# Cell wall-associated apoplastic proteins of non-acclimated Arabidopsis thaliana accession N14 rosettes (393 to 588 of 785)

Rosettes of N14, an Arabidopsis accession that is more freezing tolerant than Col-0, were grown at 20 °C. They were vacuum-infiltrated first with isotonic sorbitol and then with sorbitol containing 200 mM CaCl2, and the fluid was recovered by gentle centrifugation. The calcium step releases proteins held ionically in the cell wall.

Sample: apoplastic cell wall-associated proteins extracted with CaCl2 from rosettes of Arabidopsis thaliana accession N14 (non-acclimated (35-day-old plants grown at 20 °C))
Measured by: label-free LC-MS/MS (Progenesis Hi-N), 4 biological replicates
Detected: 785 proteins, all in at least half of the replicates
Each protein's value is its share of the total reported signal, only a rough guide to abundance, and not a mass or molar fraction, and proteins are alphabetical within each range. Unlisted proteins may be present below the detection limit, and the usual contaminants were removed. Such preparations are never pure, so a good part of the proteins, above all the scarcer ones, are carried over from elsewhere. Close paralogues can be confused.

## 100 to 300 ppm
Subtilisin-like protease SBT5.3 (AIR3)
Lectin-like protein At1g53080 (At1g53080)
O-Glycosyl hydrolases family 17 protein (At2g05790)
elongation factor P (EF-P) family protein (At3g08740)
Leucine-rich repeat (LRR) family protein (At5g23400)
Germin-like protein subfamily 1 member 10 (At5g38930)
Bifunctional inhibitor/lipid-transfer protein/seed storage 2S albumin superfamily protein (At5g48490)
Beta-galactosidase 12 (BGAL12)
LL-diaminopimelate aminotransferase, chloroplastic (DAP)
Heat shock 70 kDa protein 6, chloroplastic (HSP70-6)
Enoyl-[acyl-carrier-protein] reductase [NADH], chloroplastic (MOD1)
Peroxidase 19 (PER19)
Protein POST-ILLUMINATION CHLOROPHYLL FLUORESCENCE INCREASE, chloroplastic (PIFI)
PLAT domain-containing protein 2 (PLAT2)
Malate dehydrogenase 2, peroxisomal (PMDH2)
Pectinesterase inhibitor 7 (PMEI7)
UDP-arabinopyranose mutase 2 (RGP2)
Ribonuclease 1 (RNS1)
Protein trichome birefringence-like 45 (TBL45)

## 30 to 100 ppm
Acyl-CoA-binding domain-containing protein 6 (ACBP6)
Aconitate hydratase 1 (ACO1)
ACT domain-containing protein ACR11 (ACR11)
Alcohol dehydrogenase class-3 (ADH2)
Actin-interacting protein 1-2 (AIP1-2)
Alanine aminotransferase 1, mitochondrial (ALAAT1)
NADP-dependent glyceraldehyde-3-phosphate dehydrogenase (ALDH11A3)
Aldehyde dehydrogenase family 2 member C4 (ALDH2C4)
Annexin D1 (ANN1)
Aspartyl protease family protein 1 (APF1)
L-ascorbate peroxidase 1, cytosolic (APX1)
Arginase 2, chloroplastic/mitochondrial (ARGAH2)
NAD(P)-linked oxidoreductase superfamily protein (At1g04420)
Lactoylglutathione lyase (At1g08110)
GDSL esterase/lipase At1g09390 (At1g09390)
ADP-ribosylation factor A1F (AT1G10630.1)
Cellulase (glycosyl hydrolase family 5) protein (At1g13130)
Cupredoxin superfamily protein (At1g21090)
Berberine bridge enzyme-like 11 (At1g30730)
Thioredoxin Y2, chloroplastic (At1g43560)
GDSL esterase/lipase At1g54790 (At1g54790)
Phosphoglycerate kinase 2, chloroplastic (At1g56190)
Probable pectate lyase 5 (At1g67750)
Probable phosphoglucomutase, cytoplasmic 2 (At1g70730)
SOUL heme-binding family protein (At1g78460)
Pyridoxamine 5'-phosphate oxidase family protein (At2g04690)
RNA-binding (RRM/RBD/RNP motifs) family protein (At2g35410)
Bifunctional inhibitor/lipid-transfer protein/seed storage 2S albumin superfamily protein (At2g37870)
Thylakoid lumenal 15 kDa protein 1, chloroplastic (At2g44920)
MD-2-related lipid recognition domain-containing protein / ML domain-containing protein (At3g11780)
Glutathione reductase, cytosolic (At3g24170)
Alpha-mannosidase At3g26720 (At3g26720)
TRAF-like family protein (At3g28220)
Eukaryotic aspartyl protease family protein (AT3G52500.1)
Ketol-acid reductoisomerase, chloroplastic (At3g58610)
RNA-binding (RRM/RBD/RNP motifs) family protein (At4g09040)
Translation initiation factor IF-1, chloroplastic (At4g11175)
L-Aspartase-like family protein (At4g18440)
Berberine bridge enzyme-like 21 (At4g20840)
Rhamnogalacturonate lyase family protein (At4g24430)
HAD superfamily, subfamily IIIB acid phosphatase (At4g29270)
Glucan endo-1,3-beta-glucosidase 7 (At4g34480)
PLC-like phosphodiesterases superfamily protein (At4g36945)
ATP synthase subunit beta-1, mitochondrial (At5g08670)
Thioesterase superfamily protein (At5g10160)
GDSL esterase/lipase At5g14450 (At5g14450)
Thioredoxin F2, chloroplastic (At5g16400)
Curculin-like (mannose-binding) lectin family protein (At5g18470)
Eukaryotic aspartyl protease family protein (At5g19110)
30S ribosomal protein, putative (At5g24490)
Pathogenesis-related thaumatin superfamily protein (At5g40020)
Pectin lyase-like superfamily protein (At5g41870)
Glucan endo-1,3-beta-glucosidase 10 (At5g42100)
Berberine bridge enzyme-like 24 (At5g44380)
Probable pectate lyase 20 (At5g48900)
ATP synthase subunit alpha, chloroplastic (atpA)
Beta-amylase 5 (BAM5)
Beta-galactosidase 4 (BGAL4)
Beta-glucosidase 43 (BGLU43)
Chalcone synthase (CHS)
ATP-dependent Clp protease ATP-binding subunit CLPT2, chloroplastic (CLPT2)
Probable calcium-binding protein CML14 (CML14)
Elongation factor G, chloroplastic (CPEFG)
Chaperonin CPN60, mitochondrial (CPN60)
Chaperonin 60 subunit beta 1, chloroplastic (CPN60B1)
Coproporphyrinogen-III oxidase 1, chloroplastic (CPX1)
Putative cysteine-rich receptor-like protein kinase 9 (CRK9)
Calreticulin-1 (CRT1)
Calreticulin-3 (CRT3)
Cyclase-like protein 3 (CYCLASE3)
Fructose-1,6-bisphosphatase, cytosolic (CYFBP)
Peptidyl-prolyl cis-trans isomerase CYP38, chloroplastic (CYP38)
Cytochrome b5 isoform E (CYTB5-E)
Glutathione S-transferase DHAR3, chloroplastic (DHAR3)
Dirigent protein 11 (DIR11)
Dirigent protein 21 (DIR21)
Mannosylglycoprotein endo-beta-mannosidase (EBM)
Early nodulin-like protein 13 (ENODL13)
Endochitinase EP3 (EP3)
Expansin-like A3 (EXLA3)
Expansin-B1 (EXPB1)
Fructose-bisphosphate aldolase 6, cytosolic (FBA6)
Formate dehydrogenase, chloroplastic/mitochondrial (FDH1)
Ferritin-1, chloroplastic (FER1)
Alpha-L-fucosidase 1 (FUC1)
Glutamate decarboxylase 2 (GAD2)
Glyceraldehyde-3-phosphate dehydrogenase GAPC1, cytosolic (GAPC1)
Guanosine nucleotide diphosphate dissociation inhibitor 1 (GDI1)
Glycerophosphodiester phosphodiesterase GDPD5 (GDPD5)
Glycerophosphodiester phosphodiesterase GDPDL3 (GDPDL3)
Glutamate--glyoxylate aminotransferase 1 (GGAT1)
Gamma-glutamyl peptidase 1 (GGP1)
Nitrogen regulatory protein P-II homolog (GLB1)
GDSL esterase/lipase 5 (GLIP5)
Glutamine synthetase cytosolic isozyme 1-2 (GLN1-2)
Glyoxylate/succinic semialdehyde reductase 1 (GLYR1)
Probable phospholipid hydroperoxide glutathione peroxidase 6, mitochondrial (GPX6)
14-3-3-like protein GF14 chi (GRF1)
14-3-3-like protein GF14 omega (GRF2)
14-3-3-like protein GF14 nu (GRF7)
Glutaredoxin-C4 (GRXC4)
Glutathione S-transferase F10 (GSTF10)
Hevein-like preproprotein (HEL)
Delta-aminolevulinic acid dehydratase 1, chloroplastic (HEMB1)
Histidinol dehydrogenase, chloroplastic (HISN8)
Heme oxygenase 1, chloroplastic (HO1)
Heat shock 70 kDa protein 17 (HSP70-17)
Heat shock 70 kDa protein 7, chloroplastic (HSP70-7)
Translation initiation factor IF3-2, chloroplastic (IF3-2)
Jacalin-related lectin 35 (JAL35)
Stress-induced protein KIN2 (KIN2)
Leucine aminopeptidase 1 (LAP1)
Ferredoxin--NADP reductase, leaf isozyme 1, chloroplastic (LFNR1)
Leucine-rich repeat extensin-like protein 5 (LRX5)
Mannan endo-1,4-beta-mannosidase 6 (MAN6)
Monodehydroascorbate reductase 2 (MDAR2)
Monolignol oxidoreductase AtBBE-like 15 (MEE23)
Peroxisomal fatty acid beta-oxidation multifunctional protein MFP2 (MFP2)
5-methyltetrahydropteroyltriglutamate--homocysteine methyltransferase 2 (MS2)
Superoxide dismutase [Mn] 1, mitochondrial (MSD1)
Omega-amidase, chloroplastic (NLP3)
Cysteine synthase, chloroplastic/chromoplastic (OASB)
Co-chaperone protein p23-1 (P23-1)
Proteasome subunit alpha type-2-A (PAB1)
Proteasome subunit alpha type-7-A (PAD1)
Pectin acetylesterase 8 (PAE8)
Probable inactive purple acid phosphatase 1 (PAP1)
Phosphoenolpyruvate carboxykinase (ATP) 1 (PCK1)
Peptide deformylase 1B, chloroplastic/mitochondrial (PDF1B)
Protein disulfide-isomerase like 2-1 (PDIL2-1)
3-ketoacyl-CoA thiolase 2, peroxisomal (PED1)
Peroxidase 21 (PER21)
Peroxidase 33 (PER33)
Peroxidase 51 (PER51)
Peroxidase 52 (PER52)
Peroxidase 62 (PER62)
Peroxidase 67 (PER67)
Polyprotein of EF-Ts, chloroplastic (PETs)
2,3-bisphosphoglycerate-independent phosphoglycerate mutase 1 (PGM1)
Phosphoglucomutase, chloroplastic (PGMP)
PLAT domain-containing protein 1 (PLAT1)
Probable pectinesterase/pectinesterase inhibitor 12 (PME12)
Pectinesterase 2 (PME2)
Probable pectinesterase/pectinesterase inhibitor 25 (PME25)
Pectinesterase inhibitor 11 (PMEI11)
PsbP domain-containing protein 1, chloroplastic (PPD1)
Presequence protease 1, chloroplastic/mitochondrial (PREP1)
Oxygen-evolving enhancer protein 1-2, chloroplastic (PSBO2)
Small ribosomal subunit protein RACK1z (RACK1A)
GTP-binding nuclear protein Ran-1 (RAN1)
Glycine-rich RNA-binding protein 2, mitochondrial (RBG2)
UDP-arabinopyranose mutase 1 (RGP1)
Probable ribose-5-phosphate isomerase 3, chloroplastic (RPI3)
Large ribosomal subunit protein uL10c (RPL10)
Large ribosomal subunit protein uL5z (RPL11A)
Large ribosomal subunit protein eL20w (RPL18AD)
Small ribosomal subunit protein uS8z/uS8w (RPS15AA)
Ubiquitin-NEDD8-like protein RUB1 (RUB1)
Subtilisin-like protease SBT1.2 (SBT1.2)
Subtilisin-like protease SBT1.4 (SBT1.4)
Subtilisin-like protease SBT2.1 (SBT2.1)
Subtilisin-like protease SBT2.5 (SBT2.5)
S-formylglutathione hydrolase (SFGH)
Serine hydroxymethyltransferase 3, chloroplastic (SHM3)
Serine hydroxymethyltransferase 4 (SHM4)
Sulfite oxidase (SOX)
Small ubiquitin-related modifier 1 (SUMO1)
Protein trichome birefringence-like 37 (TBL37)
Protein trichome birefringence-like 41 (TBL41)
Formate--tetrahydrofolate ligase (THFS)
Phosphomethylpyrimidine synthase, chloroplastic (THIC)
Receptor-like kinase TMK3 (TMK3)
V-type proton ATPase catalytic subunit A (VHA-A)
Acetylornithine aminotransferase, chloroplastic/mitochondrial (WIN1)
Cysteine protease XCP1 (XCP1)
Probable xyloglucan endotransglucosylase/hydrolase protein 32 (XTH32)
Protein YCF54, chloroplastic (YCF54)